# Drosophila melanogaster Ar2 – Uncharacterized protein, isoform A

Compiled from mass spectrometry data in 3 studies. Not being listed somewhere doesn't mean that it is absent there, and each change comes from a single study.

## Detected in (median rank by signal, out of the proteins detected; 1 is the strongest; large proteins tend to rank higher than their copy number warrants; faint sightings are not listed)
testis [#420 of 5700 (1 study)]
S2 cells (Drosophila melanogaster with Cricket paralysis virus) [#350 of 1400 (1 study)]
S2 cells [#400 of 1400 (1 study)]
embryo [#610 of 1600 (1 study)]